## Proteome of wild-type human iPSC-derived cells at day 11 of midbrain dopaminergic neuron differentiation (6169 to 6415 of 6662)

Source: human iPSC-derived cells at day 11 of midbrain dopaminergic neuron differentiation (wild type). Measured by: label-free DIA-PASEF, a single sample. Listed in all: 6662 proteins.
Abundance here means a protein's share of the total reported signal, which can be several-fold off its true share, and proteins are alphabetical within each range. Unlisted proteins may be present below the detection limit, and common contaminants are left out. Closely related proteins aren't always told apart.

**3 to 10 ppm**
symbol	description
ACSS2	Acetyl-coenzyme A synthetase, cytoplasmic
ACTR6	Actin-related protein 6
ADAM17	Disintegrin and metalloproteinase domain-containing protein 17
ADAM9	Disintegrin and metalloproteinase domain-containing protein 9
ADARB1	Double-stranded RNA-specific editase 1
ADGRG1	Adhesion G-protein coupled receptor G1
AKR1C2	Aldo-keto reductase family 1 member C2
ALAS1	5-aminolevulinate synthase, non-specific, mitochondrial
AMBRA1	Activating molecule in BECN1-regulated autophagy protein 1
AMOTL2	Angiomotin-like protein 2
ANGPTL2	Angiopoietin-related protein 2
AP4M1	AP-4 complex subunit mu-1
APBB1	Amyloid beta precursor protein binding family B member 1
ARHGAP29	Rho GTPase-activating protein 29
ARHGEF17	Rho guanine nucleotide exchange factor 17
ARL5B	ADP-ribosylation factor-like protein 5B
ARMCX2	Armadillo repeat-containing X-linked protein 2
ARRB1	Beta-arrestin-1
ARSG	Arylsulfatase G
ASAP3	Arf-GAP with SH3 domain, ANK repeat and PH domain-containing protein 3
ATF2	Cyclic AMP-dependent transcription factor ATF-2
ATF6B	Cyclic AMP-dependent transcription factor ATF-6 beta
ATG14	Beclin 1-associated autophagy-related key regulator
ATL2	Atlastin-2
BARD1	BRCA1-associated RING domain protein 1
BBS9	Protein PTHB1
BCL2L1	Bcl-2-like protein 1
BCORL1	BCL-6 corepressor-like protein 1
C19orf12	Protein C19orf12
C1orf43	Protein C1orf43
CALCOCO1	Calcium-binding and coiled-coil domain-containing protein 1
CAMKV	CaM kinase-like vesicle-associated protein
CAPN15	Calpain-15
CCDC174	Coiled-coil domain-containing protein 174
CCNDBP1	Cyclin-D1-binding protein 1
CCNT2	Cyclin-T2
CDAN1	Codanin-1
CDC42EP4	Cdc42 effector protein 4
CDCA2	Cell division cycle-associated protein 2
CDK16	Cyclin-dependent kinase 16
CERS5	Ceramide synthase 5
CERS6	Ceramide synthase 6
CIBAR1	CBY1-interacting BAR domain-containing protein 1
CKS2	Cyclin-dependent kinases regulatory subunit 2
CLUAP1	Clusterin-associated protein 1
CPZ	Carboxypeptidase Z
CRYBA1	Beta-crystallin A3
CTIF	CBP80/20-dependent translation initiation factor
CTSH	Pro-cathepsin H
CTU2	Cytoplasmic tRNA 2-thiolation protein 2
DAGLB	Diacylglycerol lipase-beta
DCP2	m7GpppN-mRNA hydrolase
DEGS1	Sphingolipid delta(4)-desaturase DES1
DEPDC5	GATOR1 complex protein DEPDC5
DGUOK	Deoxyguanosine kinase, mitochondrial
DIAPH2	Protein diaphanous homolog 2
DMAC2	Distal membrane-arm assembly complex protein 2
DMAC2L	ATP synthase subunit s, mitochondrial
DNAJC25	DnaJ homolog subfamily C member 25
DOCK10	Dedicator of cytokinesis protein 10
DOCK4	Dedicator of cytokinesis protein 4
DYNC2I1	Cytoplasmic dynein 2 intermediate chain 1
EIF2AK3	Eukaryotic translation initiation factor 2-alpha kinase 3
ELL	RNA polymerase II elongation factor ELL
EML3	Echinoderm microtubule-associated protein-like 3
ENTPD5	Nucleoside diphosphate phosphatase ENTPD5
EPC1	Enhancer of polycomb homolog 1
ERCC5	DNA excision repair protein ERCC-5
ERCC6	DNA excision repair protein ERCC-6
EXOG	Nuclease EXOG, mitochondrial
FAAP100	Fanconi anemia core complex-associated protein 100
FAM83D	Protein FAM83D
FAM8A1	Protein FAM8A1
FANCG	Fanconi anemia group G protein
FASTKD1	FAST kinase domain-containing protein 1, mitochondrial
FBLIM1	Filamin-binding LIM protein 1
FBP1	Fructose-1,6-bisphosphatase 1
FHOD1	FH1/FH2 domain-containing protein 1
FHOD3	FH1/FH2 domain-containing protein 3
FLYWCH2	FLYWCH family member 2
FOXA1	Hepatocyte nuclear factor 3-alpha
FOXB1	Forkhead box protein B1
FUT11	GDP-fucose protein O-fucosyltransferase 4
FYCO1	FYVE and coiled-coil domain-containing protein 1
FZD3	Frizzled-3
GALT	Galactose-1-phosphate uridylyltransferase
GATAD1	GATA zinc finger domain-containing protein 1
GDPD2	Glycerophosphoinositol inositolphosphodiesterase GDPD2
GID4	Glucose-induced degradation protein 4 homolog
GOLGA1	Golgin subfamily A member 1
GON4L	GON-4-like protein
GPATCH11	G patch domain-containing protein 11
GTF2H3	General transcription factor IIH subunit 3
HASPIN	Serine/threonine-protein kinase haspin
IFIT5	Interferon-induced protein with tetratricopeptide repeats 5
IFT20	Intraflagellar transport protein 20 homolog
IFT70B	Intraflagellar transport protein 70B
IL17RD	Interleukin-17 receptor D
ING2	Inhibitor of growth protein 2
INO80	Chromatin-remodeling ATPase INO80
INPP5K	Inositol polyphosphate 5-phosphatase K
INTS15	Integrator complex subunit 15
KAT6A	Histone acetyltransferase KAT6A
KATNB1	Katanin p80 WD40 repeat-containing subunit B1
KCTD1	BTB/POZ domain-containing protein KCTD1
KDM8	Bifunctional peptidase and arginyl-hydroxylase JMJD5
KIAA0930	Uncharacterized protein KIAA0930
KIF18B	Kinesin-like protein KIF18B
KLHL13/KLHL9	Kelch-like protein 13
KRIT1	Krev interaction trapped protein 1
KSR1	Kinase suppressor of Ras 1
LDB2	LIM domain-binding protein 2
LGI1	Leucine-rich glioma-inactivated protein 1
LMTK2	Serine/threonine-protein kinase LMTK2
LPCAT2	Lysophosphatidylcholine acyltransferase 2
LRCH2	Leucine-rich repeat and calponin homology domain-containing protein 2
LRIG2	Leucine-rich repeats and immunoglobulin-like domains protein 2
LRP6	Low-density lipoprotein receptor-related protein 6
LRRC42	Leucine-rich repeat-containing protein 42
LRRC8B	Volume-regulated anion channel subunit LRRC8B
MAP4K2	Mitogen-activated protein kinase kinase kinase kinase 2
MAP9	Microtubule-associated protein 9
MATN3	Matrilin-3
MAU2	MAU2 chromatid cohesion factor homolog
MCL1	Induced myeloid leukemia cell differentiation protein Mcl-1
MED13	Mediator of RNA polymerase II transcription subunit 13
MED13L	Mediator of RNA polymerase II transcription subunit 13-like
MELK	Maternal embryonic leucine zipper kinase
METTL15	12S rRNA N(4)-cytidine methyltransferase METTL15
MFSD5	Molybdate-anion transporter
MIEF1	Mitochondrial dynamics protein MIEF1
MKNK2	MAP kinase-interacting serine/threonine-protein kinase 2
MMS22L	Protein MMS22-like
MRPL55	Large ribosomal subunit protein mL55
MSANTD7	Myb/SANT-like DNA-binding domain-containing protein 7
MSL1	Male-specific lethal 1 homolog
MTMR3	Phosphatidylinositol-3,5-bisphosphate 3-phosphatase MTMR3
NAPB	Beta-soluble NSF attachment protein
NATD1	Protein NATD1
NAV2	Neuron navigator 2
NDUFA3	NADH dehydrogenase [ubiquinone] 1 alpha subcomplex subunit 3
NEDD4	E3 ubiquitin-protein ligase NEDD4
NFATC2IP	NFATC2-interacting protein
NFX1	Transcriptional repressor NF-X1
NOA1	Nitric oxide-associated protein 1
NRDE2	Nuclear exosome regulator NRDE2
NTAN1	Protein N-terminal asparagine amidohydrolase
OSBPL10	Oxysterol-binding protein-related protein 10
P4HTM	Transmembrane prolyl 4-hydroxylase
PABPC5	Polyadenylate-binding protein 5
PACC1	Proton-activated chloride channel
PARP16	Protein mono-ADP-ribosyltransferase PARP16
PAX5	Paired box protein Pax-5
PCTP	Phosphatidylcholine transfer protein
PICK1	PRKCA-binding protein
PIGL	N-acetylglucosaminyl-phosphatidylinositol de-N-acetylase
PNMA8A	Paraneoplastic antigen-like protein 8A
POLG	DNA polymerase subunit gamma-1
POLRMT	DNA-directed RNA polymerase, mitochondrial
PPP1R37	Protein phosphatase 1 regulatory subunit 37
PPP1R9A	Neurabin-1
PRCC	Proline-rich protein PRCC
PTPRG	Receptor-type tyrosine-protein phosphatase gamma
PTPRK	Receptor-type tyrosine-protein phosphatase kappa
RABAC1	Prenylated Rab acceptor protein 1
RAD51C	DNA repair protein RAD51 homolog 3
RDH13	Retinol dehydrogenase 13
REEP3	Receptor expression-enhancing protein 3
RGL2	Ral guanine nucleotide dissociation stimulator-like 2
RGPD5	RANBP2-like and GRIP domain-containing protein 5/6
ROBO1	Roundabout homolog 1
RPAP2	Putative RNA polymerase II subunit B1 CTD phosphatase RPAP2
RREB1	Ras-responsive element-binding protein 1
SAC3D1	SAC3 domain-containing protein 1
SCAPER	S phase cyclin A-associated protein in the endoplasmic reticulum
SCLT1	Sodium channel and clathrin linker 1
SCUBE1	Signal peptide, CUB and EGF-like domain-containing protein 1
SELENOS	Selenoprotein S
SEPTIN5	Septin-5
SESN1	Sestrin-1
SGO2	Shugoshin 2
SHROOM3	Protein Shroom3
SIK1	Serine/threonine-protein kinase SIK1
SIK3	Serine/threonine-protein kinase SIK3
SIN3B	Paired amphipathic helix protein Sin3b
SLC26A6	Solute carrier family 26 member 6
SLC31A1	High affinity copper uptake protein 1
SLC4A7	Sodium bicarbonate cotransporter 3
SLC9A6	Sodium/hydrogen exchanger 6
SLIT3	Slit homolog 3 protein
SMG5	Nonsense-mediated mRNA decay factor SMG5
SNRNP48	U11/U12 small nuclear ribonucleoprotein 48 kDa protein
SOWAHC	Ankyrin repeat domain-containing protein SOWAHC
SP2	Transcription factor Sp2
STARD7	StAR-related lipid transfer protein 7, mitochondrial
STBD1	Starch-binding domain-containing protein 1
STIM1	Stromal interaction molecule 1
STK32A	Serine/threonine-protein kinase 32A
SUCO	SUN domain-containing ossification factor
SUPT20H	Transcription factor SPT20 homolog
SUV39H2	Histone-lysine N-methyltransferase SUV39H2
SYNGR2	Synaptogyrin-2
TAF1B	TATA box-binding protein-associated factor RNA polymerase I subunit B
TAOK2	Serine/threonine-protein kinase TAO2
TAPT1	Transmembrane anterior posterior transformation protein 1 homolog
TCTN2	Tectonic-2
TFPI	Tissue factor pathway inhibitor
TGOLN2	Trans-Golgi network integral membrane protein 2
TMEM9B	Transmembrane protein 9B
TNRC6B	Trinucleotide repeat-containing gene 6B protein
TOR2A	Torsin-2A
TOR3A	Torsin-3A
TRAF4	TNF receptor-associated factor 4
TRAPPC13	Trafficking protein particle complex subunit 13
TRIM16	Tripartite motif-containing protein 16
TRIM65	E3 ubiquitin-protein ligase TRIM65
TRIT1	tRNA dimethylallyltransferase
TSPAN9	Tetraspanin-9
TXLNB	Beta-taxilin
UBE2J1	Ubiquitin-conjugating enzyme E2 J1
UBR2	E3 ubiquitin-protein ligase UBR2
UNG	Uracil-DNA glycosylase
VAV3	Guanine nucleotide exchange factor VAV3
VGLL4	Transcription cofactor vestigial-like protein 4
VWA1	von Willebrand factor A domain-containing protein 1
WASF1	Actin-binding protein WASF1
WDFY3	WD repeat and FYVE domain-containing protein 3
WDR76	WD repeat-containing protein 76
WDSUB1	WD repeat, SAM and U-box domain-containing protein 1
WEE1	Wee1-like protein kinase
WNT2B	Protein Wnt-2b
WNT8B	Protein Wnt-8b
XKR7	XK-related protein 7
YEATS2	YEATS domain-containing protein 2
YIF1A	Protein YIF1A
ZC4H2	Zinc finger C4H2 domain-containing protein
ZCCHC7	Zinc finger CCHC domain-containing protein 7
ZFP64	Zinc finger protein 64
ZNF14	Zinc finger protein 14
ZNF507	Zinc finger protein 507
ZNF511	Zinc finger protein 511
ZNF625	Zinc finger protein 625
ZNF639	Zinc finger protein 639
ZNF654	Zinc finger protein 654
ZNF672	Zinc finger protein 672
ZNF800	Zinc finger protein 800
ZNHIT2	Zinc finger HIT domain-containing protein 2